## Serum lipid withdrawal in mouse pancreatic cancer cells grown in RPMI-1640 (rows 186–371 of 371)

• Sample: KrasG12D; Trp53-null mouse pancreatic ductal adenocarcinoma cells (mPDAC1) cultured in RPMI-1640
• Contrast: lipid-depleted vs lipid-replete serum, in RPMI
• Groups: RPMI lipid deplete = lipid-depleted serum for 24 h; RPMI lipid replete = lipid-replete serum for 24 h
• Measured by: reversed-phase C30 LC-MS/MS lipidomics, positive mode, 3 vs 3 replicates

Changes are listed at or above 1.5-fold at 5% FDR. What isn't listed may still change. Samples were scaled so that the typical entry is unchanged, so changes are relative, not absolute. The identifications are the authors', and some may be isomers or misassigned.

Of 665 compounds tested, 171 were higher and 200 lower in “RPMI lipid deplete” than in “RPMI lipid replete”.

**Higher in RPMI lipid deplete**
Metabolite,Factor,Same direction in
PE 34:1,2.5-fold,3/3
HexCer 18:2;O2/22:0,2.5-fold,3/3
PC O-35:5,2.4-fold,3/3
PC 34:2,2.4-fold,3/3
HexCer 18:1;O2/24:1,2.4-fold,3/3
PC 14:0_15:1,2.4-fold,3/3
PE P-18:0_20:4,2.4-fold,3/3
DG 18:0_20:3,2.3-fold,3/3
PC O-31:0,2.3-fold,3/3
PE 40:6,2.3-fold,3/3
PE 36:1,2.3-fold,3/3
PE 40:3,2.3-fold,3/3
PC 34:3,2.3-fold,3/3
PC 33:4,2.3-fold,3/3
PC 14:0_14:0,2.3-fold,3/3
PC O-31:1,2.2-fold,3/3
PE P-16:0/20:4,2.2-fold,3/3
PE P-16:0_22:4,2.2-fold,3/3
HexCer 18:1;O2/24:0,2.2-fold,3/3
PC O-34:0,2.2-fold,3/3
PC 37:2,2.2-fold,3/3
PE 20:0_20:4,2.2-fold,3/3
PC O-18:3/18:0,2.2-fold,3/3
PE 35:1,2.2-fold,3/3
PE O-38:8,2.2-fold,3/3
Cer 18:0;O2/16:0,2.2-fold,3/3
PE 18:1_20:5,2.2-fold,3/3
PE 42:5,2.2-fold,3/3
PE P-18:0_22:4,2.2-fold,3/3
SM 34:1;O2,2.1-fold,3/3
PE 33:1,2.1-fold,3/3
PE-Cer 18:1;O2/19:0,2.1-fold,3/3
PC O-34:3,2.1-fold,3/3
SM 22:1;O3,2.1-fold,3/3
DG 16:0_18:1,2.1-fold,3/3
PC 18:1_16:0,2.1-fold,3/3
Cer 18:1;O2/20:0,2.1-fold,3/3
DG 18:0_18:1,2.1-fold,3/3
PE 36:3,2-fold,3/3
SM 35:1;O2,2-fold,3/3
PE O-38:4,2-fold,3/3
PC O-16:1/18:0,2-fold,3/3
PC O-34:1,2-fold,3/3
PC O-32:0,2-fold,3/3
PC 16:0_16:1,2-fold,3/3
PE 35:2,2-fold,3/3
LPC 29:1,2-fold,3/3
PC O-32:1,2-fold,3/3
PC 33:3,2-fold,3/3
LPE 20:3,2-fold,3/3
PC 36:5,2-fold,3/3
PC 29:0,1.9-fold,3/3
PE P-18:1_22:4,1.9-fold,3/3
PE 21:1_15:1,1.9-fold,3/3
PE P-18:0_22:5,1.9-fold,3/3
PE 39:5,1.9-fold,3/3
PE P-18:0_22:6,1.9-fold,3/3
PE 39:3,1.8-fold,3/3
PC O-32:2,1.8-fold,3/3
LPE 20:5,1.8-fold,3/3
PC O-35:1,1.8-fold,3/3
PE 37:4,1.8-fold,3/3
HexCer 18:1;O2/21:0,1.8-fold,3/3
PC 44:1,1.8-fold,3/3
PC 16:0_18:0,1.8-fold,3/3
PC 15:1_20:4,1.8-fold,3/3
SM 41:4;O3,1.8-fold,3/3
SM 41:3;O2,1.7-fold,3/3
PC O-36:3,1.7-fold,3/3
SM 18:1;O2/16:0,1.7-fold,3/3
PE 18:0_20:4,1.7-fold,3/3
SM 18:1;O2/18:3,1.7-fold,3/3
HexCer 18:2;O2/24:1,1.7-fold,3/3
PE 38:3,1.7-fold,3/3
PC 20:4_18:0,1.7-fold,3/3
PC 32:0,1.7-fold,3/3
PC O-18:3/16:0,1.7-fold,3/3
PC O-34:2,1.6-fold,3/3
PC 18:1_20:1,1.6-fold,3/3
HexCer 18:2;O2/24:0,1.6-fold,3/3
PC 40:2,1.6-fold,3/3

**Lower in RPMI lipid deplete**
Name,Factor,Same direction in
TG 16:1_18:0_18:3,3.5-fold,3/3
TG 13:0_16:0_22:3,3.5-fold,2/2
TG O-32:0_22:6,3.5-fold,3/3
TG 16:0_20:1_22:5,3.4-fold,3/3
TG 15:0_19:1_21:1,3.4-fold,3/3
TG 14:0_16:1_22:6,3.3-fold,3/3
TG 18:1_18:2_22:5,3.3-fold,3/3
TG P-14:2_18:1_22:0,3.3-fold,3/3
PC 42:9,3.3-fold,3/3
Cer 18:1;O2/23:1,3.3-fold,3/3
TG 18:0_18:1_18:3,3.2-fold,3/3
TG 18:0_18:0_20:4,3.2-fold,3/3
PC 42:8,3.2-fold,3/3
TG O-18:0_14:0_22:5,3.1-fold,3/3
TG 17:1_18:1_20:1,3.1-fold,3/3
TG 16:3_18:0_20:0,3.1-fold,3/3
TG O-32:1_22:6,3.1-fold,3/3
TG O-16:0_22:4_22:5,3.1-fold,3/3
Cer 18:1;O2/15:0,3.1-fold,3/3
PC 42:10,3.1-fold,3/3
PC O-39:5,3-fold,3/3
TG 16:0_16:1_21:0,3-fold,3/3
Cer 19:1;O2/24:1,3-fold,3/3
TG 12:0_16:3_20:0,2.9-fold,3/3
TG 14:0_16:0_22:5,2.9-fold,3/3
TG O-13:0_19:1_22:5,2.9-fold,3/3
TG O-14:0_18:0_22:4,2.9-fold,3/3
TG 16:0_16:0_17:1,2.8-fold,3/3
PC 22:5_18:0,2.8-fold,3/3
TG O-16:0_18:1_22:4,2.8-fold,3/3
TG 18:1_20:1_22:4,2.8-fold,3/3
TG O-18:0_18:0_22:5,2.8-fold,3/3
TG 18:0_18:1_18:2,2.7-fold,3/3
PC 41:7,2.7-fold,3/3
TG 18:0_18:1_19:0,2.7-fold,3/3
PC 20:4_17:0,2.6-fold,3/3
TG 14:0_18:1_24:3,2.6-fold,3/3
PC O-42:5,2.6-fold,3/3
TG O-16:0_18:0_20:4,2.6-fold,3/3
TG 18:0_18:0_22:5,2.6-fold,3/3
TG 18:1_18:2_22:1,2.5-fold,3/3
TG 16:1_17:1_18:1,2.5-fold,3/3
TG 16:0_17:1_18:1,2.5-fold,3/3
TG 17:1_18:1_18:1,2.4-fold,3/3
PC O-40:8,2.4-fold,3/3
Cer 18:1;O2/17:0,2.4-fold,3/3
PC 44:5,2.4-fold,3/3
PC O-35:4,2.4-fold,3/3
PC 39:3,2.4-fold,3/3
PC 35:4,2.3-fold,3/3
PC O-42:4,2.3-fold,3/3
LPC O-18:2,2.3-fold,3/3
PC 16:0_22:6,2.2-fold,3/3
TG 16:1_18:1_26:1,2.2-fold,3/3
LPC 22:6,2.2-fold,3/3
TG 12:1_18:1_22:0,2.2-fold,3/3
PC 42:6,2.2-fold,3/3
LPC P-22:6,2.2-fold,3/3
PE 38:4,2.1-fold,3/3
DG O-18:0_22:5,2.1-fold,3/3
TG O-18:1_16:0_16:3,2.1-fold,3/3
TG O-29:4_7:0_16:1,2.1-fold,3/3
PC 39:6,2.1-fold,3/3
DG O-18:1_22:6,2.1-fold,3/3
TG 12:0_22:4_24:0,2-fold,3/3
Cer 18:2;O2/24:1,2-fold,3/3
PC 40:9,2-fold,3/3
DG O-18:0_22:6,2-fold,3/3
PC O-38:7,2-fold,3/3
PC 44:11,2-fold,3/3
LPC P-18:1,2-fold,3/3
PC 44:9,1.9-fold,3/3
TG 14:0_17:1_18:1,1.9-fold,3/3
TG O-16:0_16:0_20:4,1.9-fold,3/3
TG O-18:0_16:0_22:4,1.9-fold,3/3
TG 18:0_18:0_20:3,1.9-fold,3/3
PC 40:4,1.9-fold,3/3
TG 16:1_16:1_18:3,1.9-fold,3/3
PC O-36:6,1.9-fold,3/3
TG 16:0_18:1_20:1,1.9-fold,3/3
PC 22:6_16:0,1.9-fold,3/3
PC O-18:4/20:3,1.8-fold,3/3
PC 42:7,1.8-fold,3/3
PC 39:7,1.8-fold,3/3
LPC 17:0,1.8-fold,3/3
TG 16:0_16:0_18:1,1.8-fold,3/3
TG O-18:0_16:1_18:1,1.8-fold,3/3
PC P-18:4/16:0,1.8-fold,3/3
TG 13:1_18:1_23:2,1.8-fold,3/3
TG 14:0_16:0_18:0,1.8-fold,3/3
PC P-18:4_18:1,1.7-fold,3/3
LPC P-20:5,1.7-fold,3/3
DG 16:0_22:6,1.7-fold,3/3
DG O-16:0_22:5,1.7-fold,3/3
TG 16:0_18:1_18:1,1.7-fold,3/3
TG 16:1_16:1_17:1,1.7-fold,3/3
PC 38:6,1.7-fold,3/3
Cer 18:2;O2/24:0,1.7-fold,3/3
PC 40:7,1.7-fold,3/3
PC 37:4,1.7-fold,3/3
TG O-10:0_16:0_24:1,1.6-fold,3/3
TG 18:4_19:0_19:0,1.6-fold,3/3
LPC 18:0,1.6-fold,3/3
TG O-20:1_16:1_18:1,1.6-fold,3/3
PC O-40:7,1.5-fold,3/3